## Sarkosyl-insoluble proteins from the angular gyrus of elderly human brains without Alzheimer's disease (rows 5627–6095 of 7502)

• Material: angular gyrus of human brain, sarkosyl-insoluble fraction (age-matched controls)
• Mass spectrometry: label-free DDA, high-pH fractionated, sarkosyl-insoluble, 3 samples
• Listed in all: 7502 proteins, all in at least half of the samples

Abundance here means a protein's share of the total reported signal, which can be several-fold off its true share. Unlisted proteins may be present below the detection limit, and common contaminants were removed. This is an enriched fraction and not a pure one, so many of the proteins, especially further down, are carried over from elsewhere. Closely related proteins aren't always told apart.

• RAPGEF1 | 16 ppm, seen in 2 of 3, annotated in: early endosome
• DIAPH2 | 16 ppm, annotated in: cytoplasm and cytosol
• CNBP | 16 ppm, annotated in: nucleus and cytoplasm
• TRNT1 | 16 ppm, annotated in: mitochondrion and cytoplasm
• NLRC4 | 16 ppm, annotated in: cytoplasm and cytosol
• MAP3K10 | 16 ppm
• BRCA2 | 16 ppm, annotated in: nucleus and cytoplasm
• GTF3C3 | 16 ppm, annotated in: nucleus
• MFSD4A | 16 ppm, annotated in: membrane
• PWP2 | 16 ppm, annotated in: nucleus and nucleolus
• SMAD4 | 16 ppm, annotated in: cytoplasm and nucleus
• REM2 | 16 ppm, annotated in: cell membrane
• AK6 | 16 ppm, annotated in: cytoplasm and nucleus
• SF3A2 | 16 ppm, annotated in: nucleus
• MED14 | 16 ppm, annotated in: nucleus
• SLC39A12 | 16 ppm, annotated in: membrane
• SSU72 | 16 ppm, annotated in: nucleus and cytoplasm
• THOC2 | 16 ppm, annotated in: nucleus and cytoplasm
• NAA15 | 16 ppm, annotated in: cytoplasm and nucleus
• CHMP2A | 16 ppm, annotated in: late endosome membrane and nucleus
• DCAF1 | 16 ppm, annotated in: cytoplasm and nucleus
• PCDHB5 | 16 ppm, annotated in: cell membrane
• POLD1 | 16 ppm, seen in 2 of 3, annotated in: nucleus
• ABCA6 | 16 ppm, annotated in: Golgi
• DPM1 | 16 ppm, annotated in: endoplasmic reticulum
• SAMD10 | 16 ppm
• EXOSC3 | 16 ppm, annotated in: cytoplasm and nucleus
• SEPSECS | 16 ppm, annotated in: cytoplasm
• CPPED1 | 16 ppm, annotated in: cytoplasm
• STXBP2 | 16 ppm
• TNFRSF21 | 16 ppm, annotated in: cell membrane
• WAC | 16 ppm, annotated in: nucleus
• FAM110B | 16 ppm, annotated in: cytoplasm and cytoskeleton
• LARP7 | 16 ppm, annotated in: nucleus and nucleoplasm
• ARHGAP25 | 16 ppm
• IFIT3 | 16 ppm, annotated in: cytoplasm and mitochondrion
• DHX16 | 16 ppm, annotated in: nucleus and nucleoplasm
• ATXN3 | 16 ppm, annotated in: nucleus and lysosome
• LRWD1 | 16 ppm, annotated in: nucleus and chromosome
• KDM5C | 16 ppm, annotated in: nucleus
• BEGAIN | 16 ppm, annotated in: cytoplasm and membrane
• VAV3 | 16 ppm
• TLCD4 | 16 ppm, annotated in: membrane
• TMTC3 | 16 ppm, annotated in: membrane and endoplasmic reticulum
• ZNF318 | 16 ppm, annotated in: nucleus
• CCDC43 | 16 ppm
• LAS1L | 16 ppm, annotated in: nucleus and nucleolus
• RNASE6 | 16 ppm, annotated in: secreted and lysosome
• SERPINF1 | 16 ppm, annotated in: secreted and melanosome
• MSI2 | 16 ppm, annotated in: cytoplasm
• CRACR2A | 16 ppm, seen in 2 of 3, annotated in: cytoplasm and cytoskeleton
• PALM2AKAP2 | 16 ppm, annotated in: apical cell membrane
• PTN | 16 ppm, annotated in: secreted
• ZNF770 | 16 ppm, seen in 2 of 3, annotated in: nucleus
• PER1 | 16 ppm, annotated in: nucleus and cytoplasm
• COL7A1 | 16 ppm, annotated in: secreted and extracellular space
• DCUN1D3 | 16 ppm, seen in 2 of 3, annotated in: cell membrane and cytoplasm
• FGFR1 | 16 ppm, annotated in: cell membrane and nucleus
• MOV10 | 16 ppm, annotated in: cytoplasm and p-body
• ZFYVE16 | 16 ppm, annotated in: cytoplasm and early endosome membrane
• MMACHC | 16 ppm, annotated in: cytoplasm and cytosol
• PBDC1 | 16 ppm
• TXNDC15 | 16 ppm, annotated in: cell projection and cilium membrane
• NUDT16 | 16 ppm, annotated in: nucleus and nucleoplasm
• BMPER | 16 ppm, annotated in: secreted
• FAM169A | 16 ppm, annotated in: nucleus
• WDR25 | 16 ppm
• EPHB1 | 16 ppm, annotated in: cell membrane and early endosome membrane
• RPAIN | 16 ppm, annotated in: cytoplasm and nucleus
• NUCKS1 | 16 ppm, annotated in: nucleus and chromosome
• CHST14 | 16 ppm, annotated in: Golgi
• TMCC3 | 16 ppm, annotated in: endoplasmic reticulum
• IGKV2D-24 | 16 ppm, annotated in: secreted and cell membrane
• IGKV1-5 | 16 ppm, annotated in: secreted and cell membrane
• RBM17 | 16 ppm, annotated in: nucleus
• SELENOH | 16 ppm
• DUSP12 | 16 ppm, annotated in: nucleus and cytoplasm
• RNF220 | 16 ppm, annotated in: cytoplasm and nucleus
• AFAP1L1 | 16 ppm, annotated in: cytoplasm and cell projection
• EXOSC1 | 16 ppm, annotated in: nucleus and nucleolus
• GRM8 | 15 ppm, annotated in: cell membrane
• SASH1 | 15 ppm, annotated in: cytoplasm
• RANBP3 | 15 ppm, annotated in: cytoplasm and nucleus
• UBN1 | 15 ppm, annotated in: nucleus and nucleoplasm
• SPEN | 15 ppm, annotated in: nucleus
• TANC1 | 15 ppm, annotated in: postsynaptic density
• LFNG | 15 ppm, annotated in: Golgi
• FANCE | 15 ppm, annotated in: nucleus
• POLR2I | 15 ppm, annotated in: nucleus and nucleolus
• MED12 | 15 ppm, annotated in: nucleus
• EXD3 | 15 ppm
• DCDC2 | 15 ppm, annotated in: cell projection and cilium
• GDPD5 | 15 ppm, annotated in: endomembrane system and cytoplasm
• TMEM70 | 15 ppm, annotated in: mitochondrion
• TESK1 | 15 ppm, annotated in: cytoplasm and perinuclear region
• EIF6 | 15 ppm, annotated in: cytoplasm and nucleus
• SMARCA4 | 15 ppm, annotated in: nucleus
• RFC2 | 15 ppm, annotated in: nucleus
• SNRNP27 | 15 ppm, annotated in: nucleus
• RTF1 | 15 ppm, annotated in: nucleus and nucleoplasm
• RBBP6 | 15 ppm, annotated in: nucleus and nucleolus
• DNMT1 | 15 ppm, annotated in: nucleus
• LSM8 | 15 ppm, annotated in: nucleus
• UNKL | 15 ppm, annotated in: cytoplasm and nucleus
• CSNK1G1 | 15 ppm, annotated in: cytoplasm
• PCDHGA5 | 15 ppm, annotated in: cell membrane
• CRNKL1 | 15 ppm, annotated in: nucleus
• EDNRB | 15 ppm, annotated in: cell membrane
• TASOR2 | 15 ppm
• PELI3 | 15 ppm
• RAB9A | 15 ppm, annotated in: cell membrane and endoplasmic reticulum
• ABHD17C | 15 ppm, annotated in: recycling endosome membrane and cell projection
• FRRS1L | 15 ppm, annotated in: cell membrane and synapse
• C17orf75 | 15 ppm, annotated in: Golgi and cytoplasmic vesicle
• YPEL4 | 15 ppm, annotated in: nucleus and nucleolus
• MEGF10 | 15 ppm, annotated in: cell membrane and cell projection
• TIMP2 | 15 ppm, annotated in: secreted
• TMEM223 | 15 ppm, annotated in: mitochondrion
• RPIA | 15 ppm
• PCDHGC4 | 15 ppm, annotated in: cell membrane
• SCRN2 | 15 ppm
• H3-3A | 15 ppm, annotated in: nucleus and chromosome
• NAA10 | 15 ppm, annotated in: cytoplasm and nucleus
• NTHL1 | 15 ppm, annotated in: nucleus and mitochondrion
• MAP3K20 | 15 ppm, annotated in: cytoplasm and nucleus
• POLR2K | 15 ppm, annotated in: nucleus and nucleolus
• CTSL | 15 ppm, annotated in: lysosome and apical cell membrane
• PEX12 | 15 ppm, annotated in: peroxisome
• KCTD2 | 15 ppm
• MCRS1 | 15 ppm, annotated in: nucleus and nucleolus
• ARFIP1 | 15 ppm, annotated in: Golgi
• PPIL4 | 15 ppm, annotated in: nucleus
• POLR3B | 15 ppm, annotated in: nucleus and cytoplasm
• ZFAND2B | 15 ppm, annotated in: endoplasmic reticulum
• ALDH1L2 | 15 ppm, annotated in: mitochondrion
• ZC3H6 | 15 ppm
• SURF1 | 15 ppm, annotated in: mitochondrion
• LARP4B | 15 ppm, annotated in: cytoplasm and cytosol
• IGKV1-6 | 15 ppm, annotated in: secreted and cell membrane
• ATP8B2 | 15 ppm, annotated in: cell membrane and endoplasmic reticulum
• NICN1 | 15 ppm, annotated in: nucleus
• KDM2A | 15 ppm, annotated in: nucleus and nucleoplasm
• SLC23A2 | 15 ppm, annotated in: cell membrane
• SERPINB9 | 15 ppm, annotated in: cytoplasm
• PRRC2C | 15 ppm, annotated in: cytoplasm and stress granule
• ADAMTS4 | 15 ppm, annotated in: secreted and extracellular space
• PLEKHA7 | 15 ppm, annotated in: cell junction and adherens junction
• ASPM | 15 ppm, annotated in: cytoplasm and cytoskeleton
• ATP7A | 15 ppm, annotated in: Golgi and cell membrane
• TMEM132D | 15 ppm, annotated in: membrane
• SLC39A14 | 15 ppm, annotated in: cell membrane and apical cell membrane
• GLRB | 15 ppm, annotated in: postsynaptic cell membrane and synapse
• ARRDC1 | 15 ppm, annotated in: cell membrane
• PARVA | 15 ppm, annotated in: cell junction and focal adhesion
• MTRF1 | 15 ppm, annotated in: mitochondrion
• IKBKG | 15 ppm, annotated in: cytoplasm and nucleus
• FNDC3B | 15 ppm, annotated in: membrane
• RNF216 | 15 ppm, annotated in: cytoplasm and cytoplasmic vesicle
• RGP1 | 15 ppm, annotated in: cytoplasm and cytosol
• ABL1 | 15 ppm, annotated in: cytoplasm and cytoskeleton
• EDRF1 | 15 ppm, annotated in: nucleus
• UBXN7 | 15 ppm, annotated in: nucleus
• MOB3B | 15 ppm
• FAM210B | 15 ppm, annotated in: mitochondrion
• CAB39L | 15 ppm
• HPS6 | 15 ppm, annotated in: microsome membrane and cytoplasm
• SMURF2 | 15 ppm, annotated in: nucleus and cytoplasm
• PABIR1 | 15 ppm, annotated in: nucleus and cytoplasm
• WDR70 | 15 ppm
• CEP164 | 14 ppm, annotated in: cytoplasm and cytoskeleton
• EMC8 | 14 ppm, annotated in: endoplasmic reticulum
• SMG5 | 14 ppm, annotated in: cytoplasm and nucleus
• SLC25A44 | 14 ppm, annotated in: mitochondrion
• NMNAT2 | 14 ppm, annotated in: Golgi and cytoplasmic vesicle membrane
• EXOSC4 | 14 ppm, annotated in: cytoplasm and nucleus
• THG1L | 14 ppm, annotated in: cytoplasm and mitochondrion
• CUL7 | 14 ppm, annotated in: cytoplasm and cytoskeleton
• GRM4 | 14 ppm, annotated in: cell membrane
• UBXN2B | 14 ppm, annotated in: nucleus and cytoplasm
• LPIN1 | 14 ppm, annotated in: cytoplasm and cytosol
• ZNF600 | 14 ppm, annotated in: nucleus
• ABCA9 | 14 ppm, annotated in: membrane
• AKR7A3 | 14 ppm, annotated in: cytoplasm
• PDLIM4 | 14 ppm, annotated in: cytoplasm and cytoskeleton
• SRPRA | 14 ppm, annotated in: endoplasmic reticulum
• YIF1A | 14 ppm, annotated in: endoplasmic reticulum and Golgi
• BACE1 | 14 ppm, annotated in: cell membrane and Golgi
• COQ3 | 14 ppm, annotated in: mitochondrion
• TMED2 | 14 ppm, annotated in: cytoplasmic vesicle membrane and cytoplasmic vesicle
• RAB33B | 14 ppm, annotated in: Golgi and preautophagosomal structure membrane
• MEAK7 | 14 ppm, annotated in: membrane and cytoplasm
• MRPS14 | 14 ppm, annotated in: mitochondrion
• NCKAP5L | 14 ppm, annotated in: cytoplasm and cytoskeleton
• CDH18 | 14 ppm, annotated in: cell membrane
• EIF3M | 14 ppm, annotated in: cytoplasm
• LRRC4 | 14 ppm, annotated in: membrane and postsynaptic cell membrane
• ARMC9 | 14 ppm, annotated in: cytoplasm and cytoskeleton
• RCBTB2 | 14 ppm, annotated in: cytoplasmic vesicle and secretory vesicle
• SHISA9 | 14 ppm, annotated in: cell projection and dendritic spine membrane
• GTPBP2 | 14 ppm
• GSTM1 | 14 ppm, annotated in: cytoplasm
• MOCS1 | 14 ppm
• SNX33 | 14 ppm, annotated in: cytoplasm and cytosol
• YTHDF3 | 14 ppm, annotated in: cytoplasm and cytosol
• REXO1 | 14 ppm, annotated in: nucleus
• SNAP23 | 14 ppm, annotated in: cell membrane and synapse
• WLS | 14 ppm, seen in 2 of 3, annotated in: Golgi and cytoplasmic vesicle membrane
• COX15 | 14 ppm, annotated in: mitochondrion
• LAMA1 | 14 ppm, annotated in: secreted and extracellular space
• PASK | 14 ppm, annotated in: cytoplasm and nucleus
• KCND1 | 14 ppm, annotated in: cell membrane
• PAPSS1 | 14 ppm
• GTF2IRD1 | 14 ppm, annotated in: nucleus
• COMMD5 | 14 ppm, annotated in: cytoplasm and nucleus
• ARL6IP4 | 14 ppm, annotated in: nucleus and nucleolus
• PTOV1 | 14 ppm, annotated in: cytoplasm and nucleus
• STUM | 14 ppm, annotated in: membrane
• CBX5 | 14 ppm, annotated in: nucleus and chromosome
• GRK3 | 14 ppm, annotated in: postsynapse and presynapse
• ECHDC1 | 14 ppm, annotated in: cytoplasm and cytosol
• COL26A1 | 14 ppm, annotated in: secreted and extracellular space
• SEC61A2 | 14 ppm, annotated in: endoplasmic reticulum
• ADAMTSL1 | 14 ppm, annotated in: secreted and extracellular space
• DCAF5 | 14 ppm
• IDUA | 14 ppm, annotated in: lysosome
• PEX3 | 14 ppm, annotated in: peroxisome
• C2CD3 | 14 ppm, annotated in: cytoplasm and cytoskeleton
• DERPC | 14 ppm, seen in 2 of 3, annotated in: nucleus
• CWC27 | 14 ppm, annotated in: nucleus
• EIF1 | 14 ppm, annotated in: cytoplasm
• KLHL26 | 14 ppm
• ASIC1 | 14 ppm, annotated in: cell membrane and postsynaptic cell membrane
• MYL6B | 14 ppm
• LRRC8D | 14 ppm, annotated in: cell membrane and endoplasmic reticulum
• CD38 | 14 ppm, annotated in: cell surface and membrane
• ERG28 | 14 ppm, annotated in: endoplasmic reticulum
• TBC1D2B | 14 ppm, annotated in: early endosome
• QRICH1 | 14 ppm, annotated in: nucleus and cytoplasm
• MGST2 | 14 ppm, annotated in: endoplasmic reticulum and microsome membrane
• ZFY | 14 ppm, annotated in: nucleus
• PCBP3 | 14 ppm, annotated in: cytoplasm
• MFAP4 | 14 ppm, annotated in: secreted and extracellular space
• ARHGAP31 | 14 ppm, annotated in: cell projection and lamellipodium
• DENND2B | 14 ppm, annotated in: cytoplasm and cell cortex
• PLSCR4 | 14 ppm, annotated in: cell membrane and nucleus
• SBNO1 | 14 ppm, annotated in: nucleus
• RANBP3L | 14 ppm, annotated in: nucleus and cytoplasm
• CEP63 | 14 ppm, annotated in: cytoplasm and cytoskeleton
• RAB32 | 14 ppm, seen in 2 of 3, annotated in: mitochondrion and cytoplasmic vesicle
• AQP1 | 14 ppm, annotated in: cell membrane
• WASHC2C | 14 ppm, annotated in: early endosome membrane and cell membrane
• AS3MT | 14 ppm, annotated in: cytoplasm and cytosol
• PAPSS2 | 14 ppm
• PPP2R2B | 14 ppm, annotated in: cytoplasm and cytoskeleton
• TRIT1 | 14 ppm, seen in 2 of 3, annotated in: mitochondrion and cytoplasm
• SCN4B | 14 ppm, annotated in: cell membrane
• ASPHD1 | 14 ppm, annotated in: membrane
• TOP3A | 13 ppm, annotated in: mitochondrion
• PNPLA7 | 13 ppm, annotated in: endoplasmic reticulum and lipid droplet
• ANPEP | 13 ppm, annotated in: cell membrane
• KLHDC2 | 13 ppm, annotated in: nucleus
• NTN4 | 13 ppm, annotated in: secreted and extracellular space
• C8orf33 | 13 ppm
• CLTCL1 | 13 ppm, annotated in: cytoplasmic vesicle membrane and membrane
• SIPA1 | 13 ppm, annotated in: nucleus and cytoplasm
• PARG | 13 ppm, annotated in: nucleus and cytoplasm
• RBKS | 13 ppm, annotated in: cytoplasm and nucleus
• EXOSC10 | 13 ppm, annotated in: cytoplasm and nucleus
• DIABLO | 13 ppm, annotated in: mitochondrion and cytoplasm
• GTF2F1 | 13 ppm, annotated in: nucleus
• TRAPPC6B | 13 ppm, annotated in: Golgi and endoplasmic reticulum
• RAD23A | 13 ppm, annotated in: nucleus
• ASB3 | 13 ppm, annotated in: cytoplasm
• RAB39A | 13 ppm, annotated in: cell membrane and cytoplasmic vesicle
• MRPL12 | 13 ppm, annotated in: mitochondrion
• COLGALT1 | 13 ppm, annotated in: endoplasmic reticulum
• TMEM266 | 13 ppm, annotated in: cell membrane and cell projection
• SCAPER | 13 ppm, annotated in: endoplasmic reticulum and nucleus
• PEF1 | 13 ppm, annotated in: cytoplasm and endoplasmic reticulum
• DAGLB | 13 ppm, annotated in: cell membrane
• PDCD2L | 13 ppm
• NMRK1 | 13 ppm
• KCTD5 | 13 ppm, annotated in: cytoplasm and cytosol
• NCBP3 | 13 ppm, annotated in: nucleus and cytoplasm
• WDR35 | 13 ppm, annotated in: cytoplasm and cytoskeleton
• CDKL2 | 13 ppm, annotated in: cytoplasm and nucleus
• EGF | 13 ppm, annotated in: membrane
• CLDN10 | 13 ppm, annotated in: cell junction and tight junction
• ALG5 | 13 ppm, annotated in: endoplasmic reticulum
• AAAS | 13 ppm, annotated in: nucleus and nuclear pore complex
• GABARAPL1 | 13 ppm, annotated in: cytoplasmic vesicle and autophagosome
• TBC1D10A | 13 ppm, annotated in: cell projection and microvillus
• ZNF292 | 13 ppm, annotated in: nucleus
• DNAH5 | 13 ppm, seen in 2 of 3, annotated in: cytoplasm and cytoskeleton
• FAM234A | 13 ppm, annotated in: membrane
• ASPSCR1 | 13 ppm, annotated in: endomembrane system and endoplasmic reticulum
• CFAP57 | 13 ppm, annotated in: cytoplasm and cytoskeleton
• EIF3J | 13 ppm, annotated in: cytoplasm
• GALM | 13 ppm, annotated in: cytoplasm
• PBK | 13 ppm, seen in 2 of 3
• FAM135B | 13 ppm
• LSM2 | 13 ppm, annotated in: nucleus
• PCNP | 13 ppm, annotated in: nucleus
• NIBAN1 | 13 ppm, annotated in: cytoplasm and membrane
• MED23 | 13 ppm, annotated in: nucleus
• CHRM1 | 13 ppm, annotated in: cell membrane and postsynaptic cell membrane
• ARX | 13 ppm, annotated in: nucleus
• RRBP1 | 13 ppm, annotated in: endoplasmic reticulum
• EEF1E1 | 13 ppm, annotated in: cytoplasm and cytosol
• PLEKHO2 | 13 ppm
• GDF10 | 13 ppm, annotated in: secreted
• CDH20 | 13 ppm, annotated in: cell membrane
• H2AC21 | 13 ppm, annotated in: nucleus and chromosome
• PRKG1 | 13 ppm, annotated in: cytoplasm
• PCBD2 | 13 ppm
• PDLIM1 | 13 ppm, annotated in: cytoplasm and cytoskeleton
• AHCTF1 | 13 ppm, annotated in: cytoplasm and nucleus
• RPS15 | 13 ppm, annotated in: cytoplasm
• FBXL19 | 13 ppm, annotated in: cytoplasm and nucleus
• ZNF512B | 13 ppm, annotated in: nucleus
• GSTT2 | 13 ppm, annotated in: cytoplasm and cytosol
• STK25 | 13 ppm, annotated in: cytoplasm and Golgi
• RPRD1B | 13 ppm, annotated in: nucleus
• DNAH1 | 13 ppm, annotated in: cytoplasm and cytoskeleton
• PCOLCE | 13 ppm, annotated in: secreted
• MCM5 | 13 ppm, annotated in: nucleus and chromosome
• MSRB2 | 13 ppm, annotated in: mitochondrion
• SDHD | 13 ppm, annotated in: mitochondrion
• ANO10 | 13 ppm, annotated in: cell membrane
• SRXN1 | 13 ppm, annotated in: cytoplasm
• MMP9 | 13 ppm, annotated in: secreted and extracellular space
• TTBK1 | 13 ppm, annotated in: cytoplasm
• DHX35 | 13 ppm
• TMPRSS13 | 13 ppm, annotated in: cell membrane and secreted
• GEMIN8 | 13 ppm, annotated in: nucleus and gem
• RPL37A | 13 ppm, annotated in: cytoplasm
• MRPL9 | 13 ppm, annotated in: mitochondrion
• SSX2IP | 13 ppm, annotated in: cell junction and adherens junction
• PPP1R12B | 13 ppm, annotated in: cytoplasm and cytoskeleton
• CAST | 13 ppm
• ZC3H13 | 13 ppm, annotated in: nucleus and nucleoplasm
• CNTN6 | 13 ppm, annotated in: cell membrane
• UBAP2 | 13 ppm, annotated in: nucleus and chromosome
• TBX2 | 13 ppm, seen in 2 of 3, annotated in: nucleus
• MTA2 | 13 ppm, annotated in: nucleus
• CTNNBL1 | 13 ppm, annotated in: nucleus and cytoplasm
• CYP2U1 | 13 ppm, annotated in: endoplasmic reticulum and microsome membrane
• KRT87P | 13 ppm
• RB1 | 13 ppm, annotated in: nucleus and cytoplasm
• DOLPP1 | 13 ppm, annotated in: endoplasmic reticulum
• SIGLEC11 | 12 ppm, annotated in: membrane
• TMEM63B | 12 ppm, annotated in: cell membrane and endoplasmic reticulum
• CSTF1 | 12 ppm, annotated in: nucleus
• H2AZ1 | 12 ppm, annotated in: nucleus and chromosome
• HMG20A | 12 ppm, annotated in: nucleus
• AP1S2 | 12 ppm, annotated in: Golgi and cytoplasmic vesicle membrane
• PPP1R37 | 12 ppm
• FHIP2A | 12 ppm
• FBXW5 | 12 ppm, annotated in: cytoplasm
• PTPMT1 | 12 ppm, annotated in: mitochondrion
• APBB2 | 12 ppm, annotated in: endoplasmic reticulum and Golgi
• UGT8 | 12 ppm, annotated in: membrane and endoplasmic reticulum
• CDIPT | 12 ppm, annotated in: endoplasmic reticulum and cell membrane
• ATF7IP2 | 12 ppm, annotated in: nucleus
• FRS2 | 12 ppm, annotated in: endomembrane system
• SMPD3 | 12 ppm, annotated in: Golgi and cell membrane
• SRSF6 | 12 ppm, annotated in: nucleus
• SNX29 | 12 ppm
• STK10 | 12 ppm, annotated in: cell membrane
• CYB5A | 12 ppm, annotated in: endoplasmic reticulum and microsome membrane
• MCM6 | 12 ppm, annotated in: nucleus and chromosome
• ZBTB38 | 12 ppm, annotated in: nucleus and chromosome
• LEO1 | 12 ppm, annotated in: nucleus
• MDC1 | 12 ppm, annotated in: nucleus and chromosome
• HOOK2 | 12 ppm, annotated in: cytoplasm and cytoskeleton
• NUDT18 | 12 ppm
• UPF3B | 12 ppm, annotated in: nucleus and cytoplasm
• RPS21 | 12 ppm, annotated in: cytoplasm and cytosol
• CASP1 | 12 ppm, annotated in: cytoplasm and cell membrane
• SLC16A1 | 12 ppm, annotated in: cell membrane and basolateral cell membrane
• SCN1B | 12 ppm, annotated in: cell membrane and perikaryon
• CRB2 | 12 ppm, annotated in: apical cell membrane and cytoplasm
• TOMM20 | 12 ppm, annotated in: mitochondrion
• MANF | 12 ppm, annotated in: secreted and endoplasmic reticulum
• AKR1C1 | 12 ppm, annotated in: cytoplasm and cytosol
• PFKFB3 | 12 ppm
• HDAC1 | 12 ppm, annotated in: nucleus
• PLTP | 12 ppm, annotated in: secreted and nucleus
• GALE | 12 ppm
• MKRN1 | 12 ppm
• EXTL3 | 12 ppm, annotated in: endoplasmic reticulum and Golgi
• KDM1B | 12 ppm, annotated in: nucleus and chromosome
• RAB3IP | 12 ppm, annotated in: cytoplasm and nucleus
• VMA12 | 12 ppm, annotated in: cytoplasmic vesicle and copi-coated vesicle membrane
• PSMG1 | 12 ppm, seen in 2 of 3, annotated in: cytoplasm and endoplasmic reticulum
• WNK4 | 12 ppm, seen in 2 of 3, annotated in: cell junction and tight junction
• PPIL2 | 12 ppm, annotated in: nucleus
• NINJ2 | 12 ppm, annotated in: cell membrane
• HHATL | 12 ppm, annotated in: endoplasmic reticulum
• NOTCH1 | 12 ppm, annotated in: cell membrane and late endosome membrane
• GTF3C4 | 12 ppm, annotated in: nucleus
• PRORP | 12 ppm, annotated in: mitochondrion
• CCDC187 | 12 ppm
• GTF2H2 | 12 ppm, annotated in: nucleus
• FCGR1A | 12 ppm, annotated in: cell membrane
• SCAF4 | 12 ppm, annotated in: nucleus
• EML4 | 12 ppm, annotated in: cytoplasm and cytoskeleton
• RFC4 | 12 ppm, annotated in: nucleus
• CDIP1 | 12 ppm, annotated in: late endosome membrane and lysosome
• PCYT1A | 12 ppm, annotated in: cytoplasm and cytosol
• TRMT2A | 12 ppm, annotated in: cytoplasm and cytosol
• GLRA3 | 12 ppm, annotated in: postsynaptic cell membrane and perikaryon
• CTIF | 12 ppm, annotated in: cytoplasm and perinuclear region
• GLRX2 | 12 ppm, annotated in: mitochondrion and nucleus
• MARS2 | 12 ppm, annotated in: mitochondrion
• CFAP47 | 12 ppm, annotated in: cytoplasm and cytoskeleton
• EIF4ENIF1 | 12 ppm, annotated in: cytoplasm and p-body
• L3HYPDH | 12 ppm
• SFRP1 | 12 ppm, annotated in: secreted
• TMEM87A | 12 ppm, annotated in: cell membrane and Golgi
• EPHA2 | 12 ppm, annotated in: cell membrane and cell projection
• LRRC28 | 12 ppm
• ERCC3 | 12 ppm, annotated in: nucleus
• TRPC1 | 12 ppm, annotated in: cell membrane
• ACOT11 | 12 ppm, seen in 2 of 3, annotated in: mitochondrion and cytoplasm
• CRIP1 | 12 ppm
• LRRC49 | 12 ppm, annotated in: cytoplasm and cytoskeleton
• PATJ | 12 ppm, annotated in: cell junction and tight junction
• SAR1B | 12 ppm, annotated in: endoplasmic reticulum and Golgi
• RAC2 | 12 ppm, annotated in: cytoplasm
• POGLUT1 | 12 ppm, annotated in: endoplasmic reticulum
• SMG7 | 12 ppm, annotated in: cytoplasm and nucleus
• COMMD2 | 12 ppm, annotated in: cytoplasm
• PGGT1B | 12 ppm
• TBKBP1 | 12 ppm
• MAD1L1 | 12 ppm, annotated in: nucleus and chromosome
• SPIN1 | 12 ppm, annotated in: nucleus and nucleolus
• ANAPC10 | 12 ppm
• IGFALS | 11 ppm, seen in 2 of 3, annotated in: secreted and extracellular space
• SCD | 11 ppm, annotated in: endoplasmic reticulum
• CPVL | 11 ppm, seen in 2 of 3
• HPCAL1 | 11 ppm, annotated in: membrane
• IRAG1 | 11 ppm, annotated in: cytoplasm and perinuclear region
• WDTC1 | 11 ppm
• SLC41A3 | 11 ppm, annotated in: mitochondrion
• ALKBH5 | 11 ppm, annotated in: nucleus
• CBX6 | 11 ppm, annotated in: nucleus and chromosome
• CBLL1 | 11 ppm, annotated in: nucleus and nucleoplasm
• SMIM20 | 11 ppm, annotated in: mitochondrion and secreted
• NOL10 | 11 ppm, annotated in: nucleus and nucleolus
• OTULINL | 11 ppm, annotated in: cytoplasm and endoplasmic reticulum
• NALCN | 11 ppm, annotated in: cell membrane
• GRID2 | 11 ppm, annotated in: postsynaptic cell membrane
• SECISBP2L | 11 ppm
• MDK | 11 ppm, annotated in: secreted
• BTK | 11 ppm, seen in 2 of 3, annotated in: cytoplasm and cell membrane
• PARD3B | 11 ppm, annotated in: endomembrane system and cell junction
• RETREG2 | 11 ppm, annotated in: endoplasmic reticulum
• MID2 | 11 ppm, annotated in: cytoplasm and cytoskeleton
• AP3S2 | 11 ppm, annotated in: Golgi and cytoplasmic vesicle membrane
• CFAP418 | 11 ppm, annotated in: cytoplasm and photoreceptor inner segment
• PPP1R2 | 11 ppm
• FSTL4 | 11 ppm, annotated in: secreted
• TFB1M | 11 ppm, annotated in: mitochondrion
• VAV2 | 11 ppm
• GRIK5 | 11 ppm, annotated in: cell membrane and postsynaptic cell membrane
• SMOC1 | 11 ppm, annotated in: secreted and extracellular space
• PPP2CA | 11 ppm, annotated in: cytoplasm and nucleus
• MRPL34 | 11 ppm, annotated in: mitochondrion